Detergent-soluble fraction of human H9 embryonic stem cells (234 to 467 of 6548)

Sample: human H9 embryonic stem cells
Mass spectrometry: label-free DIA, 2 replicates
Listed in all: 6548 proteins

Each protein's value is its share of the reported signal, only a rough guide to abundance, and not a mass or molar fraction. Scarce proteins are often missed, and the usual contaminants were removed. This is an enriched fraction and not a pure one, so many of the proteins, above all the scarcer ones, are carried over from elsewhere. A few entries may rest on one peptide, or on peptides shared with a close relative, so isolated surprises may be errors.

High mobility group protein B2 (HMGB2): 0.084%; Polypyrimidine tract-binding protein 1 (PTBP1): 0.084%; Transitional endoplasmic reticulum ATPase (VCP): 0.083%; Exportin-2 (CSE1L): 0.083%; Rab GDP dissociation inhibitor beta (GDI2): 0.083%; Cellular retinoic acid-binding protein 1 (CRABP1): 0.082%; Large ribosomal subunit protein eL20 (RPL18A): 0.082%; ADP/ATP translocase 3 (SLC25A6): 0.082%; ATP synthase F(1) complex subunit delta, mitochondrial (ATP5F1D): 0.082%; Terminal uridylyltransferase 4 (TUT4): 0.082%; Large ribosomal subunit protein eL34 (RPL34): 0.081%; Solute carrier family 2, facilitated glucose transporter member 3 (SLC2A3): 0.081%; Dipeptidyl peptidase 1 (CTSC): 0.081%; T-complex protein 1 subunit eta (CCT7): 0.08%; Lamina-associated polypeptide 2, isoform alpha (TMPO): 0.08%; Vinculin (VCL): 0.08%; Interferon-induced transmembrane protein 3 (IFITM3): 0.08%; Keratin, type I cytoskeletal 18 (KRT18): 0.08%; Small nuclear ribonucleoprotein Sm D2 (SNRPD2): 0.08%; T-complex protein 1 subunit zeta (CCT6A): 0.079%; SRA stem-loop-interacting RNA-binding protein, mitochondrial (SLIRP): 0.079%; Tubulin-specific chaperone A (TBCA): 0.078%; T-complex protein 1 subunit zeta-2 (CCT6B): 0.077%.
Mitochondrial import inner membrane translocase subunit Tim13 (TIMM13): 0.075%; Ras GTPase-activating protein-binding protein 1 (G3BP1): 0.075%; X-ray repair cross-complementing protein 6 (XRCC6): 0.075%; Heterogeneous nuclear ribonucleoprotein R (HNRNPR): 0.075%; Signal recognition particle 9 kDa protein (SRP9): 0.074%; Dihydropyrimidinase-related protein 3 (DPYSL3): 0.074%; Non-POU domain-containing octamer-binding protein (NONO): 0.074%; Acidic leucine-rich nuclear phosphoprotein 32 family member A (ANP32A): 0.074%; Heterogeneous nuclear ribonucleoprotein D-like (HNRNPDL): 0.074%; Superoxide dismutase [Cu-Zn] (SOD1): 0.073%; Eukaryotic translation initiation factor 5A-1 (EIF5A): 0.073%; F-actin-capping protein subunit alpha-1 (CAPZA1): 0.072%; THO complex subunit 4 (ALYREF): 0.071%; Large ribosomal subunit protein eL21 (RPL21): 0.071%; Serine/arginine-rich splicing factor 2 (SRSF2): 0.071%; Rho-related GTP-binding protein RhoC (RHOC): 0.071%; Alpha-actinin-4 (ACTN4): 0.071%; Nucleolar RNA helicase 2 (DDX21): 0.071%; Bifunctional purine biosynthesis protein ATIC (ATIC): 0.07%; Dihydropyrimidinase-related protein 2 (DPYSL2): 0.07%; ATP synthase peripheral stalk subunit F6, mitochondrial (ATP5PF): 0.07%; SERPINE1 mRNA-binding protein 1 (SERBP1): 0.07%; Glucose-6-phosphate isomerase (GPI): 0.069%.
Citrate synthase, mitochondrial (CS): 0.069%; T-complex protein 1 subunit alpha (TCP1): 0.068%; Elongation factor 1-delta (EEF1D): 0.068%; Delta-1-pyrroline-5-carboxylate synthase (ALDH18A1): 0.068%; S-adenosylmethionine synthase isoform type-2 (MAT2A): 0.068%; Phosphoserine aminotransferase (PSAT1): 0.067%; Heterogeneous nuclear ribonucleoprotein A/B (HNRNPAB): 0.067%; Dolichyl-diphosphooligosaccharide--protein glycosyltransferase subunit 1 (RPN1): 0.067%; Eukaryotic translation initiation factor 4H (EIF4H): 0.067%; Myosin regulatory light chain 12B (MYL12B/MYL12A): 0.066%; Pyruvate dehydrogenase E1 component subunit beta, mitochondrial (PDHB): 0.066%; Ras-related protein Rab-7a (RAB7A): 0.066%; Large ribosomal subunit protein eL32 (RPL32): 0.066%; Histone-binding protein RBBP4 (RBBP4): 0.066%; Large ribosomal subunit protein eL39 (RPL39/RPL39P5): 0.065%; Translationally-controlled tumor protein (TPT1): 0.065%; B-cell receptor-associated protein 31 (BCAP31): 0.065%; Apolipoprotein E (APOE): 0.065%; Matrin-3 (MATR3): 0.064%; Interleukin enhancer-binding factor 2 (ILF2): 0.064%; Hsc70-interacting protein (ST13): 0.064%; Lupus La protein (SSB): 0.064%; Heat shock 70 kDa protein 1A (HSPA1A/HSPA1B): 0.064%.
Peptidyl-prolyl cis-trans isomerase FKBP1A (FKBP1A): 0.063%; Small ribosomal subunit protein eS24 (RPS24): 0.063%; Cathepsin D (CTSD): 0.062%; Fascin (FSCN1): 0.062%; Plastin-3 (PLS3): 0.061%; CCHC-type zinc finger nucleic acid binding protein (CNBP): 0.061%; Leucine-rich repeat-containing protein 59 (LRRC59): 0.06%; Aspartate aminotransferase, mitochondrial (GOT2): 0.06%; Signal recognition particle 14 kDa protein (SRP14): 0.06%; ATP synthase F(1) complex subunit gamma, mitochondrial (ATP5F1C): 0.059%; ATP synthase peripheral stalk subunit OSCP, mitochondrial (ATP5PO): 0.059%; Hypoxia up-regulated protein 1 (HYOU1): 0.059%; Large ribosomal subunit protein uL29 (RPL35): 0.059%; Asparagine--tRNA ligase, cytoplasmic (NARS1): 0.059%; Far upstream element-binding protein 2 (KHSRP): 0.059%; ATP synthase F(0) complex subunit e, mitochondrial (ATP5ME): 0.058%; Deoxyuridine 5'-triphosphate nucleotidohydrolase, mitochondrial (DUT): 0.058%; X-ray repair cross-complementing protein 5 (XRCC5): 0.058%; Ras-related protein Rab-1A (RAB1A): 0.058%; Brain acid soluble protein 1 (BASP1): 0.058%; DNA replication licensing factor MCM3 (MCM3): 0.057%; C-1-tetrahydrofolate synthase, cytoplasmic (MTHFD1): 0.057%; Large ribosomal subunit protein uL15 (RPL27A): 0.057%.
Drebrin (DBN1): 0.056%; Glypican-4 (GPC4): 0.056%; Transmembrane emp24 domain-containing protein 9 (TMED9): 0.056%; Aldo-keto reductase family 1 member A1 (AKR1A1): 0.055%; Actin-related protein 2/3 complex subunit 3 (ARPC3): 0.055%; Lysosome-associated membrane glycoprotein 1 (LAMP1): 0.055%; Cytochrome b-c1 complex subunit 2, mitochondrial (UQCRC2): 0.055%; LIM and SH3 domain protein 1 (LASP1): 0.055%; Acyl-CoA-binding protein (DBI): 0.054%; Membrane-associated progesterone receptor component 2 (PGRMC2): 0.054%; DNA replication licensing factor MCM7 (MCM7): 0.053%; Serine/threonine-protein phosphatase 2A 65 kDa regulatory subunit A alpha isoform (PPP2R1A): 0.053%; Activated RNA polymerase II transcriptional coactivator p15 (SUB1): 0.053%; Importin-5 (IPO5): 0.053%; Probable ATP-dependent RNA helicase DDX17 (DDX17): 0.053%; Serine/arginine-rich splicing factor 1 (SRSF1): 0.052%; Squalene synthase (FDFT1): 0.052%; Serine hydroxymethyltransferase, mitochondrial (SHMT2): 0.052%; Oligosaccharyltransferase complex subunit OSTC (OSTC): 0.052%; Solute carrier family 2, facilitated glucose transporter member 1 (SLC2A1): 0.052%; Small COPII coat GTPase SAR1A (SAR1A): 0.052%; Caprin-1 (CAPRIN1): 0.052%; Dolichyl-diphosphooligosaccharide--protein glycosyltransferase subunit DAD1 (DAD1): 0.051%.
DNA replication licensing factor MCM5 (MCM5): 0.051%; Polypyrimidine tract-binding protein 2 (PTBP2): 0.051%; Reticulon-3 (RTN3): 0.051%; Transaldolase (TALDO1): 0.051%; KH domain-containing, RNA-binding, signal transduction-associated protein 1 (KHDRBS1): 0.051%; Peptidyl-prolyl cis-trans isomerase FKBP3 (FKBP3): 0.051%; ATP synthase peripheral stalk subunit d, mitochondrial (ATP5PD): 0.051%; Peroxiredoxin-5, mitochondrial (PRDX5): 0.051%; Single-stranded DNA-binding protein, mitochondrial (SSBP1): 0.05%; Ras-related protein Rab-10 (RAB10): 0.05%; T-complex protein 1 subunit epsilon (CCT5): 0.05%; Monocarboxylate transporter 1 (SLC16A1): 0.05%; Hydroxymethylglutaryl-CoA synthase, cytoplasmic (HMGCS1): 0.05%; Protein transport protein Sec61 subunit beta (SEC61B): 0.05%; GMP synthase [glutamine-hydrolyzing] (GMPS): 0.05%; Thioredoxin domain-containing protein 5 (TXNDC5): 0.05%; Heterogeneous nuclear ribonucleoprotein A0 (HNRNPA0): 0.05%; Armadillo repeat-containing protein 6 (ARMC6): 0.05%; Ubiquitin-conjugating enzyme E2 D3 (UBE2D3): 0.049%; Ras-related protein Rab-11B (RAB11B): 0.049%; Neutral amino acid transporter B(0) (SLC1A5): 0.049%; Parathymosin (PTMS): 0.049%; DNA-dependent protein kinase catalytic subunit (PRKDC): 0.049%.
Myosin-9 (MYH9): 0.049%; Proteasome subunit beta type-2 (PSMB2): 0.049%; Enhancer of rudimentary homolog (ERH): 0.049%; Cytochrome c oxidase subunit 5B, mitochondrial (COX5B): 0.049%; Ubiquitin-conjugating enzyme E2 L3 (UBE2L3): 0.048%; ADP/ATP translocase 1 (SLC25A4): 0.048%; DNA replication licensing factor MCM4 (MCM4): 0.048%; ATP-citrate synthase (ACLY): 0.048%; Glycine--tRNA ligase (GARS1): 0.048%; Chromobox protein homolog 3 (CBX3): 0.047%; Proteasome subunit alpha type-5 (PSMA5): 0.047%; Transferrin receptor protein 1 (TFRC): 0.047%; Synaptic vesicle membrane protein VAT-1 homolog (VAT1): 0.047%; SUMO-conjugating enzyme UBC9 (UBE2I): 0.047%; Ornithine aminotransferase, mitochondrial (OAT): 0.047%; NHP2-like protein 1 (SNU13): 0.047%; Heat shock 70 kDa protein 6 (HSPA6): 0.047%; Eukaryotic translation initiation factor 4 gamma 1 (EIF4G1): 0.046%; Calumenin (CALU): 0.046%; Inosine-5'-monophosphate dehydrogenase 2 (IMPDH2): 0.046%; Chloride intracellular channel protein 1 (CLIC1): 0.046%; Large ribosomal subunit protein eL22 (RPL22): 0.046%; Filamin-B (FLNB): 0.046%.
Prothymosin alpha (PTMA): 0.045%; Sodium/potassium-transporting ATPase subunit beta-3 (ATP1B3): 0.045%; Ribose-phosphate pyrophosphokinase 1 (PRPS1): 0.045%; Proteasome subunit alpha type-1 (PSMA1): 0.045%; Nucleosome assembly protein 1-like 4 (NAP1L4): 0.045%; Transportin-1 (TNPO1): 0.045%; Lysosome-associated membrane glycoprotein 2 (LAMP2): 0.045%; Far upstream element-binding protein 1 (FUBP1): 0.045%; Palmitoyl-protein thioesterase 1 (PPT1): 0.044%; Eukaryotic translation initiation factor 3 subunit A (EIF3A): 0.044%; Eukaryotic translation initiation factor 3 subunit B (EIF3B): 0.044%; Peroxiredoxin-2 (PRDX2): 0.044%; Small ubiquitin-related modifier 1 (SUMO1): 0.044%; Protein RCC2 (RCC2): 0.044%; Adenylyl cyclase-associated protein 1 (CAP1): 0.044%; Cytosolic non-specific dipeptidase (CNDP2): 0.044%; Dihydrolipoyllysine-residue acetyltransferase component of pyruvate dehydrogenase complex, mitochondrial (DLAT): 0.043%; Protein phosphatase 1G (PPM1G): 0.043%; Peroxiredoxin-4 (PRDX4): 0.043%; U1 small nuclear ribonucleoprotein 70 kDa (SNRNP70): 0.042%; Clathrin light chain A (CLTA): 0.042%; Delta(3,5)-Delta(2,4)-dienoyl-CoA isomerase, mitochondrial (ECH1): 0.042%; MICOS complex subunit MIC60 (IMMT): 0.042%.
Nuclear migration protein nudC (NUDC): 0.042%; Heterogeneous nuclear ribonucleoprotein A3 (HNRNPA3): 0.042%; Nuclear transport factor 2 (NUTF2): 0.042%; ELAV-like protein 1 (ELAVL1): 0.041%; Cytochrome b-c1 complex subunit 1, mitochondrial (UQCRC1): 0.041%; High mobility group protein B3 (HMGB3): 0.041%; Cytochrome c oxidase subunit 7A2, mitochondrial (COX7A2): 0.041%; Alpha-actinin-1 (ACTN1): 0.041%; Ubiquitin-conjugating enzyme E2 variant 2 (UBE2V2): 0.041%; Hexokinase-1 (HK1): 0.041%; Ras-related C3 botulinum toxin substrate 1 (RAC1): 0.041%; Apoptosis inhibitor 5 (API5): 0.041%; Aspartate--tRNA ligase, cytoplasmic (DARS1): 0.041%; Cytochrome c (CYCS): 0.04%; 26S proteasome non-ATPase regulatory subunit 3 (PSMD3): 0.04%; OCIA domain-containing protein 1 (OCIAD1): 0.04%; ATP synthase F(0) complex subunit g, mitochondrial (ATP5MG): 0.04%; Large ribosomal subunit protein bL12m (MRPL12): 0.04%; Activator of 90 kDa heat shock protein ATPase homolog 1 (AHSA1): 0.04%; Mitochondrial import receptor subunit TOM22 homolog (TOMM22): 0.039%; Multifunctional methyltransferase subunit TRM112-like protein (TRMT112): 0.039%; Obg-like ATPase 1 (OLA1): 0.039%; Cell cycle and apoptosis regulator protein 2 (CCAR2): 0.039%.
Myosin-10 (MYH10): 0.039%; Eukaryotic translation initiation factor 3 subunit F (EIF3F): 0.039%; Eukaryotic translation initiation factor 4B (EIF4B): 0.039%; Staphylococcal nuclease domain-containing protein 1 (SND1): 0.039%; Eukaryotic translation initiation factor 3 subunit K (EIF3K): 0.039%; Reticulocalbin-1 (RCN1): 0.039%; Cytochrome c oxidase subunit NDUFA4 (NDUFA4): 0.039%; Thy-1 membrane glycoprotein (THY1): 0.039%; Actin-related protein 2/3 complex subunit 4 (ARPC4): 0.039%; Peptidyl-prolyl cis-trans isomerase F, mitochondrial (PPIF): 0.039%; Eukaryotic translation initiation factor 3 subunit C (EIF3C): 0.038%; Calcium-regulated heat-stable protein 1 (CARHSP1): 0.038%; Threonine--tRNA ligase 1, cytoplasmic (TARS1): 0.038%; ATP-dependent RNA helicase DDX3X (DDX3X): 0.038%; Actin-related protein 2 (ACTR2): 0.038%; ATP-dependent RNA helicase DHX15 (DHX15): 0.038%; Branched-chain-amino-acid aminotransferase, cytosolic (BCAT1): 0.038%; Vimentin (VIM): 0.038%; Methylosome subunit pICln (CLNS1A): 0.038%; CDGSH iron-sulfur domain-containing protein 2 (CISD2): 0.038%; DNA repair nuclease/redox regulator APEX1 (APEX1): 0.038%; Cell division control protein 42 homolog (CDC42): 0.038%; CCR4-NOT transcription complex subunit 9 (CNOT9): 0.038%.
Nucleolar and coiled-body phosphoprotein 1 (NOLC1): 0.038%; RNA-binding protein EWS (EWSR1): 0.038%; Large ribosomal subunit protein eL28 (RPL28): 0.037%; Cleavage and polyadenylation specificity factor subunit 6 (CPSF6): 0.037%.